# CHLRE_13g592200v5 (glutamate synthase (NADH)) in Chlamydomonas reinhardtii

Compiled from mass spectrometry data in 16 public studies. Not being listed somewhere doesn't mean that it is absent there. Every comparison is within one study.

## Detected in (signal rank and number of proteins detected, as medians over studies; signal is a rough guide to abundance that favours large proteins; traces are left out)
• cultured cells: #530 of 2400 (14 studies, middle half 240 to 680)

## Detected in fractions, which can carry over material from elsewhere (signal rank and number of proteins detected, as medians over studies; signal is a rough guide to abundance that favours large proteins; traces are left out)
• cultured cells, thylakoids: #600 of 2200 (1 study)

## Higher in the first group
• phot mutant vs wild type, in Chlamydomonas reinhardtii CC-125 cells grown photoautotrophically in HSM medium under low light: 6.2x (n=3)

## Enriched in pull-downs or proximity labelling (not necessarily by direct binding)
• uL5c-HA pull-down vs untagged control, both after 15 min at 40 °C, in anti-HA pull-downs of plastid ribosomes (uL5c-HA) from Chlamydomonas reinhardtii CC-1690 cells vs anti-HA pull-downs from Chlamydomonas reinhardtii CC-1690 cells without HA-tagged protein: 12x (n=3)
• uL5c-HA pull-down vs untagged control, both after 180 min at 40 °C, in anti-HA pull-downs of plastid ribosomes (uL5c-HA) from Chlamydomonas reinhardtii CC-1690 cells vs anti-HA pull-downs from Chlamydomonas reinhardtii CC-1690 cells without HA-tagged protein: 38x (n=3)